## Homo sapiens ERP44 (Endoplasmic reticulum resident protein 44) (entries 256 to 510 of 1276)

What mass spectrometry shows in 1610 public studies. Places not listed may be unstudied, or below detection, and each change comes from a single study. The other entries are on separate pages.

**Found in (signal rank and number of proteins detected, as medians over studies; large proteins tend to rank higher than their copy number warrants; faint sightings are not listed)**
HEK293T cells (Homo sapiens with Severe acute respiratory syndrome coronavirus 2) — #650 of 5200 (1 study)
pancreatic stroma — #400 of 2000 (1 study)
ACH-3P cells — #460 of 2600 (1 study)
MCF7 and T47D cells — #770 of 7400 (1 study)
double-positive cells — #680 of 5800 (1 study)
colorectal tumor — #570 of 4000 (5 studies, 490 to 840)
KM12C cells — #750 of 6800 (1 study)
1321N1 cells — #940 of 11000 (1 study)
SIG-M5 cells — #700 of 5800 (1 study)
VM-Cub-1 cells — #450 of 2400 (1 study)
epithelial cells — #490 of 2900 (1 study)
VCaP cells — #730 of 6300 (2 studies, 420 to 1000)
pheochromocytoma cells — #550 of 3600 (1 study)
CD8+ T cells — #420 of 2100 (3 studies, 350 to 1200)
colon — #600 of 4300 (9 studies, middle half 570 to 620)
monocyte-derived mature dendritic cells (Homo sapiens with Human alphaherpesvirus 1) — #580 of 3900 (1 study)
SQ20B cells — #530 of 3200 (1 study)
sperm — #470 of 2600 (9 studies, middle half 380 to 560)
dentate gyrus — #650 of 4900 (1 study)
SW480 cells — #750 of 6500 (9 studies, middle half 530 to 870)
Huh7 xenograft tumor (Homo sapiens with Mus musculus) — #620 of 4400 (1 study)
mature monocyte-derived dendritic cells — #580 of 3800 (1 study)
UT-7 cells — #720 of 5900 (1 study)
adrenal medulla — #460 of 2400 (1 study)
HepG2 cells — #720 of 5800 (21 studies, middle half 580 to 920)
skull bone marrow — #620 of 4300 (1 study)
HEK293A cells — #620 of 4400 (1 study)
Caco-2 cells (Homo sapiens with Severe acute respiratory syndrome coronavirus 2) — #670 of 5100 (4 studies, 580 to 840)
transplanted colon organoids — #640 of 4700 (1 study)
Purkinje cells — #550 of 3400 (1 study)
lung microvascular endothelial cells — #640 of 4600 (1 study)
iPSC-derived astrocytes (Homo sapiens with JC polyomavirus) — #820 of 7600 (1 study)
retinal pigment epithelium — #810 of 7100 (1 study)
intracellular in epithelial cells (Pseudomonas aeruginosa with Homo sapiens) — #620 of 4200 (1 study)
hepatocytes — #570 of 3500 (7 studies, 350 to 850)
monocyte-derived mature dendritic cells — #600 of 3900 (1 study)
LNCaP cells — #670 of 5000 (8 studies, middle half 600 to 840)
LM3 cells — #700 of 5300 (1 study)
mature monocyte-derived dendritic cells (Homo sapiens with human herpesvirus 2) — #600 of 3800 (1 study)
OE33 cells — #650 of 4600 (2 studies, 460 to 840)
lung tumor — #660 of 4700 (5 studies, 330 to 800)
endometrial organoids — #310 of 1100 (1 study)
mesangial cells — #800 of 6800 (1 study)
tumor — #760 of 6200 (1 study)
Burkitt lymphoma tumor — #680 of 4900 (1 study)
bronchial epithelial cells (Homo sapiens with Severe acute respiratory syndrome-related coronavirus) — #720 of 5400 (1 study)
monocyte-derived dendritic cells — #450 of 2100 (1 study)
RD cells (Homo sapiens with Enterovirus A71) — #500 of 2600 (1 study)
SNU-423 cells — #790 of 6600 (1 study)
Kasumi-1 cells — #650 of 4500 (3 studies, 600 to 930)
lung — #550 of 3200 (10 studies, middle half 530 to 700)
bronchial epithelial cells (Homo sapiens with Severe acute respiratory syndrome coronavirus 2) — #720 of 5400 (1 study)
umbilical vein endothelial cells — #630 of 4100 (6 studies, 460 to 960)
HFFF-TERT fibroblasts (Homo sapiens with Human betaherpesvirus 5) — #820 of 7000 (2 studies)
T2 cells — #670 of 4700 (1 study)
bile duct — #510 of 2800 (2 studies, 500 to 530)
NB4 cells — #690 of 4900 (2 studies, 570 to 810)
A431 cells — #770 of 6200 (4 studies, 260 to 1800)
ME-1 cells — #750 of 5800 (1 study)
KM12SM cells — #810 of 6700 (1 study)
JeKo-1 cells — #740 of 5500 (1 study)
thyroid gland — #620 of 4000 (3 studies, 600 to 760)
distal colon — #390 of 1600 (1 study)
HGEK-16 gingival keratinocytes (Homo sapiens with Aggregatibacter aphrophilus) — #570 of 3300 (1 study)
bone marrow leukemic blasts — #460 of 2200 (1 study)
HEL cells — #740 of 5500 (1 study)
A2780 cells — #780 of 6100 (4 studies, 650 to 910)
AMO-1 cells — #630 of 3900 (2 studies, 500 to 750)
KCNR cells — #930 of 8700 (1 study)
HGEK-16 gingival keratinocytes (Homo sapiens with Aggregatibacter actinomycetemcomitans) — #580 of 3300 (1 study)
HFF-1 cells — #690 of 4700 (4 studies, 380 to 820)
Panc 10.05 cells — #750 of 5500 (1 study)
lymphoblastoid cells — #610 of 3600 (2 studies, 490 to 720)
HGEK-16 gingival keratinocytes — #560 of 3100 (1 study)
small intestine epithelium — #300 of 890 (1 study)
trigeminal ganglion — #480 of 2300 (1 study)
myoblasts (Homo sapiens with Zika virus) — #580 of 3300 (1 study)
kidney tubular epithelial cells — #980 of 9200 (1 study)
SK-MEL-2 cells — #820 of 6600 (1 study)
dermis — #490 of 2300 (3 studies, 450 to 940)
HaCaT cells (Homo sapiens with Human alphaherpesvirus 1) — #780 of 5800 (1 study)
amnion — #470 of 2100 (1 study)
HCA2 fibroblasts — #460 of 2000 (1 study)
myospheres — #510 of 2500 (1 study)
prostate — #520 of 2500 (4 studies, 220 to 1600)
left atrium — #750 of 5300 (1 study)
bone marrow — #640 of 3800 (2 studies, 500 to 780)
ERα-CALUX cells — #710 of 4700 (1 study)
glioblastoma stem cells — #560 of 2900 (2 studies, 520 to 600)
HGEK-16 gingival keratinocytes (Homo sapiens with Aggregatibacter aphrophilus with Aggregatibacter actinomycetemcomitans) — #600 of 3300 (1 study)
skin fibroblasts — #660 of 4100 (9 studies, middle half 440 to 760)
iPSC-derived neurons — #860 of 6800 (6 studies, 600 to 1400)
cerebral organoids — #770 of 5400 (9 studies, middle half 380 to 910)
endometrial stromal cells — #370 of 1300 (1 study)
RS4;11 cells — #800 of 5800 (1 study)
NT2-D1 cells — #730 of 4800 (1 study)
92-1 cells — #570 of 2900 (1 study)
293T cells — #770 of 5400 (2 studies, 540 to 1000)
SK-OV-3 cells — #660 of 3900 (5 studies, 450 to 880)
patient-derived glioblastoma cells — #680 of 4100 (1 study)
SH-SY5Y cells — #890 of 7100 (16 studies, middle half 690 to 1200)
HPNE cells — #740 of 4900 (1 study)
Caco-2 cells — #740 of 4900 (6 studies, 160 to 2000)
NUGC-4 cells — #510 of 2300 (1 study)
tumor pericytes — #800 of 5600 (1 study)
MCF7 cells — #690 of 4200 (36 studies, middle half 580 to 960)
bone marrow mesenchymal progenitor cells — #630 of 3500 (1 study)
kidney — #580 of 3000 (9 studies, middle half 580 to 840)
NB1 cells — #980 of 8300 (2 studies, 880 to 1100)
synovial fibroblasts — #680 of 4100 (2 studies, 530 to 830)
SK-N-SH cells (Homo sapiens with Japanese encephalitis virus) — #610 of 3200 (1 study)
skull — #700 of 4200 (2 studies, 550 to 850)
SK-N-SH cells — #620 of 3300 (1 study)
MIA PaCa-2 cells — #770 of 5100 (13 studies, middle half 680 to 990)
right atrium — #790 of 5200 (2 studies, 750 to 820)
SNU-387 cells — #860 of 6300 (2 studies, 580 to 1100)
telencephalic organoids — #840 of 5900 (1 study)
A549 cells (Homo sapiens with Influenza A virus) — #910 of 7100 (4 studies, 520 to 1200)
neuroepithelial stem cells — #620 of 3200 (1 study)
proximal colon — #430 of 1600 (1 study)
HUVEC-CS cells — #840 of 5900 (1 study)
bone marrow mesenchymal stem cells — #690 of 4000 (3 studies, 690 to 1300)
OVCAR-3 cells — #940 of 7300 (3 studies, 670 to 950)
U-87 MG cells — #790 of 5200 (4 studies, 440 to 1000)
lung airway cells — #420 of 1500 (1 study)
KMS-34 cells — #750 of 4700 (1 study)
peripheral blood mononuclear cells — #850 of 5900 (5 studies, 410 to 990)
NLF cells — #660 of 3600 (1 study)
tonsil — #660 of 3600 (2 studies, 600 to 720)
intrahepatic cholangiocarcinoma cell lines — #570 of 2700 (1 study)
meibomian gland carcinoma cells — #680 of 3800 (1 study)
iPSC-derived skeletal muscle cells — #380 of 1200 (1 study)
LS174T cells — #760 of 4700 (2 studies, 580 to 950)
HEL92.1.7 cells — #850 of 5800 (1 study)
adipose-derived stem cells — #620 of 3100 (1 study)
Huh7 cells (Homo sapiens with Poliovirus) — #470 of 1800 (1 study)
LPS141 cells — #910 of 6600 (1 study)
brainstem organoids — #610 of 3000 (1 study)
T-ALL cells — #770 of 4800 (2 studies, 560 to 980)
gastric tumor tissue — #430 of 1500 (1 study)
gingival epithelial cells — #380 of 1100 (1 study)
HepAD38 cells — #740 of 4400 (1 study)
HLE-B3 cells — #770 of 4600 (1 study)
pancreatic tumor stroma — #490 of 1900 (1 study)
NT2 cells — #880 of 6100 (2 studies, 650 to 1100)
medulla-derived Silk-Ovarioids — #270 of 580 (1 study)
jejunal enterocytes — #890 of 6200 (1 study)
neural progenitor cells — #860 of 5700 (5 studies, 640 to 1300)
SKM-1 cells — #880 of 6000 (1 study)
H441 cells — #990 of 7600 (3 studies, 600 to 1300)
K562 cells — #880 of 5900 (23 studies, middle half 580 to 1200)
duodenum — #440 of 1500 (1 study)
HSMM-C3 cells — #730 of 4100 (1 study)
carotid atherosclerotic plaque — #630 of 3000 (2 studies, 470 to 790)
HT-1080 cells — #820 of 5000 (5 studies, 680 to 1100)
H1944 cells — #590 of 2700 (1 study)
terminal ileum — #450 of 1500 (1 study)
pluripotent stem cell-derived neurons — #730 of 4100 (1 study)
subcutaneous adipose tissue — #640 of 3100 (4 studies, 460 to 750)
A549 cells (Homo sapiens with Human adenovirus C serotype 5) — #860 of 5600 (1 study)
craniopharyngioma — #690 of 3600 (1 study)
trophectoderm-like cells — #1100 of 8600 (1 study)
OVSAHO cells — #810 of 5000 (1 study)
TEX cells — #950 of 6800 (1 study)
renal proximal tubular epithelial cells — #1000 of 7500 (1 study)
cortical organoids — #800 of 4800 (5 studies, 600 to 3100)
urothelial tumor cells — #710 of 3700 (1 study)
A549-ACE2 cells (Homo sapiens with Severe acute respiratory syndrome-related coronavirus) — #880 of 5700 (1 study)
A549-ACE2 cells — #880 of 5700 (3 studies, 740 to 2200)
esophagus — #610 of 2800 (6 studies, 400 to 1400)
maternal-fetal contact region — #400 of 1200 (1 study)
A549-ACE2 cells (Homo sapiens with Severe acute respiratory syndrome coronavirus 2) — #880 of 5700 (3 studies, 760 to 2200)
iPSC-derived midbrain progenitor cells — #950 of 6700 (1 study)
renal proximal tubular epithelial cells (Homo sapiens with BK polyomavirus) — #1000 of 7500 (1 study)
BT-549 cells — #900 of 5900 (4 studies, 100 to 1200)
HaCaT cells — #580 of 2500 (9 studies, middle half 500 to 700)
luminal progenitor cells — #890 of 5800 (1 study)
nasal epithelium ALI culture (Homo sapiens with Severe acute respiratory syndrome coronavirus 2) — #770 of 4300 (1 study)
2102Ep cells — #660 of 3200 (1 study)
LX-2 cells — #1000 of 7300 (2 studies, 570 to 1400)
endothelial cells — #610 of 2700 (2 studies, 240 to 980)
SCC13 cells — #780 of 4400 (1 study)
A-498 cells — #860 of 5300 (2 studies, 610 to 1100)
HBEC3-KT cells — #800 of 4600 (1 study)
Ishikawa cells — #860 of 5400 (2 studies, 820 to 900)
blood neutrophils — #690 of 3500 (10 studies, middle half 500 to 840)
RKO cells — #860 of 5200 (9 studies, middle half 670 to 1100)
aortic valve — #730 of 3800 (1 study)
colorectal cancer organoids — #800 of 4600 (4 studies, 370 to 1100)
low-grade serous ovarian carcinoma cell lines — #880 of 5500 (1 study)
mature scar — #440 of 1400 (1 study)
SK-N-SH cells (Homo sapiens with West Nile virus) — #670 of 3200 (1 study)
NBL-S cells — #740 of 3900 (1 study)
bronchial epithelial cells — #720 of 3700 (3 studies, 600 to 780)
HK-2 cells (Homo sapiens with Severe acute respiratory syndrome coronavirus 2) — #790 of 4300 (1 study)
pancreatic cancer cell lines — #710 of 3500 (1 study)
A431/CCKBR cells — #710 of 3500 (1 study)
CD8+ T cell clones — #640 of 2800 (1 study)
CD34+ bone marrow cells — #770 of 4100 (1 study)
293T cells (Homo sapiens with Severe acute respiratory syndrome coronavirus 2) — #1100 of 7600 (1 study)
ileal surface epithelium — #390 of 1100 (1 study)
breast tumor — #690 of 3200 (9 studies, middle half 610 to 790)
ascending colon — #580 of 2300 (1 study)
cortex-derived Silk-Ovarioids — #290 of 580 (1 study)
DLD-1 cells — #790 of 4200 (8 studies, middle half 680 to 840)
A375 cells — #910 of 5600 (14 studies, middle half 800 to 1100)
BEAS-2B cells — #610 of 2500 (3 studies, 540 to 850)
HMEC-1 cells — #700 of 3300 (1 study)
infected red blood cells (Plasmodium falciparum with Homo sapiens) — #530 of 1900 (1 study)
dermal lymphatic endothelial cells — #830 of 4600 (1 study)
bone marrow stromal cells — #650 of 2800 (2 studies, 630 to 680)
pancreatic ductal adenocarcinoma xenograft (Homo sapiens with Mus musculus) — #650 of 2800 (1 study)
cardiac fibroblasts — #700 of 3200 (2 studies, 600 to 790)
feces (microbial community with Homo sapiens) — #490 of 1600 (1 study)
induced neurons — #940 of 5900 (5 studies, 460 to 2400)
gastric tumor tissue immune cells — #500 of 1600 (1 study)
JHOC-5 cells — #1000 of 6900 (2 studies, 790 to 1300)
BPH1 cells — #490 of 1600 (1 study)
myotubes — #620 of 2500 (3 studies, 450 to 1100)
Caki-1 cells — #580 of 2200 (3 studies, 490 to 1400)
PeTa cells — #750 of 3700 (1 study)
HFFF-TERT fibroblasts — #1000 of 6900 (2 studies, 850 to 1200)
SUM159PT cells — #920 of 5600 (6 studies, 760 to 1300)
induced pluripotent stem cells — #1000 of 7000 (20 studies, middle half 860 to 1200)
nasal epithelium ALI culture — #810 of 4300 (1 study)
gingival crevicular fluid — #370 of 880 (1 study)
pancreatic stellate cells — #640 of 2600 (2 studies, 550 to 720)
CD4+ T cells — #1100 of 7700 (3 studies, 850 to 1100)
WPMY-1 cells — #690 of 3100 (1 study)
OV81.2 cells — #1100 of 7200 (1 study)
SK-N-BE(2) cells — #1000 of 6600 (2 studies, 960 to 1100)
kidney organoids — #780 of 3800 (2 studies, 750 to 800)
SNU-C5 cells (Homo sapiens with Escherichia coli) — #1200 of 9100 (1 study)
H1975 cells — #690 of 3000 (1 study)
colon submucosa/wall — #690 of 3000 (1 study)
hematopoietic stem cells — #740 of 3500 (1 study)
midbrain organoids — #830 of 4400 (2 studies, 790 to 860)
synovial membrane — #1000 of 7000 (1 study)
SW1990 cells — #1000 of 7000 (1 study)
DU145 cells — #990 of 6200 (2 studies, 970 to 1000)
thoracic aorta — #1000 of 6800 (1 study)
meningioma — #500 of 1600 (2 studies, 490 to 520)
sonicate fluid — #660 of 2700 (1 study)
BLM cells — #1100 of 7700 (1 study)
adipose tissue mast cells — #690 of 3000 (1 study)
Calu-3 cells (Homo sapiens with Severe acute respiratory syndrome coronavirus 2) — #1100 of 7400 (4 studies, 740 to 1900)
MCF7-TR cells — #710 of 3100 (1 study)
blood platelets — #560 of 1900 (3 studies, 300 to 1100)
iris — #670 of 2800 (1 study)
HFFF-TERT fibroblasts (Homo sapiens with Vaccinia virus) — #1100 of 6900 (2 studies, 960 to 1200)
LNCaP AI cells — #1000 of 6700 (1 study)
skin mast cells — #690 of 2900 (1 study)
U2OS cells — #880 of 4800 (20 studies, middle half 610 to 1300)
LN-229 cells — #570 of 2000 (2 studies, 380 to 760)
BT12 cells — #620 of 2400 (1 study)